PDHA1, Pyruvate dehydrogenase E1 component subunit alpha, somatic form in Canis lupus

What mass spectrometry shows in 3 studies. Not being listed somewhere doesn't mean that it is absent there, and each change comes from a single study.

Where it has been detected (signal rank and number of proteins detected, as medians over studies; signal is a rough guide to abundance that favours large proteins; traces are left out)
- mammary tumor | rank 270 of 2000 (1 study)
- MDCK cells (Canis lupus familiaris with Influenza A virus) | rank 460 of 1300 (1 study)
- SI-6 cells (Canis lupus familiaris with Influenza A virus) | rank 480 of 1300 (1 study)

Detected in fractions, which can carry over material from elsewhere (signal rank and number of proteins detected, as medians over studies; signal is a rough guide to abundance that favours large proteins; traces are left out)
- distal colon, mucus | rank 380 of 3600 (1 study)
- cecum, mucus | rank 340 of 2700 (1 study)
- proximal colon, mucus | rank 540 of 3200 (1 study)
- duodenum, mucus | rank 580 of 3300 (1 study)
- jejunum, mucus | rank 600 of 3500 (1 study)
- ileum, mucus | rank 680 of 3100 (1 study)